Proteins co-purifying with PTP-tagged TelAP2 from Trypanosoma brucei bloodstream forms

TelAP2 (gene Tb927.6.4330) is a telomere-associated protein of Trypanosoma brucei. In this parasite, telomere-adjacent chromatin helps control which variant surface glycoprotein gene is expressed. Bloodstream-form cells expressing TelAP2 with an endogenous PTP tag were lysed and the tagged protein was captured on IgG beads. Untagged wild-type cells served as the control.

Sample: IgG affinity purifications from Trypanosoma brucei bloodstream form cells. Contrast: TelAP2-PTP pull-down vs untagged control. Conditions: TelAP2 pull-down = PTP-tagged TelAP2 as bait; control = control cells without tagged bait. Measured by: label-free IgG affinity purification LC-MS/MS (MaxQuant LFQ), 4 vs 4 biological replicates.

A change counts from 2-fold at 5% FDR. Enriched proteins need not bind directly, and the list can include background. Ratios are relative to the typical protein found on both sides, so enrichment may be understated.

Of 42 proteins compared, 5 were enriched.

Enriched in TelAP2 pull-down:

| id | protein name | factor | q |
| --- | --- | --- | --- |
| Tb427.10.13720 | RNA-binding protein, putative (RBP29) | 3.2x | 0.001 |

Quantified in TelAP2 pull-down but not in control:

| gene or accession | protein name | replicates detected |
| --- | --- | --- |
| Tb427.03.1560 | hypothetical protein, conserved | 4/4 |
| Tb427tmp.01.1630 | hypothetical protein, conserved | 4/4 |
| Tb427.06.4330 | hypothetical protein, conserved | 4/4 |
| Tb427.10.12850 | hypothetical protein, conserved | 4/4 |

The bait, Tb927.6.4330, is found only in the tagged purifications. So is Tb927.10.12850, which encodes the TTAGGG repeat-binding factor TbTRF, linking TelAP2 to the core telomere complex. Actin and the RNA-binding protein RBP29 are only moderately enriched and may be nonspecific binders.